**Fjoh_0736 (SusC-like TonB-dependent receptor), Flavobacterium johnsoniae**

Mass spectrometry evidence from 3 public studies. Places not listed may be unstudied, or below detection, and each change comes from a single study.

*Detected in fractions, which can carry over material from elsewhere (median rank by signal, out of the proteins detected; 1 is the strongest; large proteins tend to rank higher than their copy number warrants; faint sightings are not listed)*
cultured cells, outer membrane — rank 6 of 1800 (1 study)
cultured cells, membranes — rank 13 of 1700 (2 studies, 5 to 21)
cultured cells, soluble fraction — rank 38 of 2400 (1 study)
cultured cells, culture medium — rank 48 of 1200 (1 study)

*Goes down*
BamA depletion (aTC removed 6 h) vs BamA induced (with aTC), in membranes of Flavobacterium johnsoniae UW101 bamA depletion strain grown in CYE medium: 4.1-fold (n=3)